yif-1 Protein YIF1 in Caenorhabditis elegans

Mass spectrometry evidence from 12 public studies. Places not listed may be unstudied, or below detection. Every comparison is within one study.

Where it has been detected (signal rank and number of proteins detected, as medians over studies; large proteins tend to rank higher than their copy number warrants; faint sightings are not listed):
• whole body: #2200 of 4900 (2 studies, 960 to 3500)
• whole animal: #2600 of 5500 (2 studies, 2400 to 2800)
• whole organism: #2600 of 5100 (3 studies, 2000 to 2600)
• young adult: #3800 of 5400 (1 study)

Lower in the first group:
• whole L1 larvae of Caenorhabditis elegans lin-52(n771) mutants | UV-B (60 mJ/cm2, 6 h) vs mock treatment | 1.9× (n=5)
• polysome fraction of Caenorhabditis elegans | GCN1 mutant vs wild type, young | 2.6× (n=3)
• 1-day-old adult Caenorhabditis elegans wild-type worms | cisplatin (300 ug/ml, 6 h) vs untreated | 1.6× (n=4)

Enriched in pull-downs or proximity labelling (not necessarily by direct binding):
• streptavidin pull-downs from whole-worm lysates of Caenorhabditis elegans | SUTU-7::TurboID pull-down vs rab-3 promoter TurboID control pull-down | 68× (n=3)

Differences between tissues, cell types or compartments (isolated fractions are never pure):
• Caenorhabditis elegans | gonad vs intestine, tissue pooled from five worms | 9.3× lower (n=4)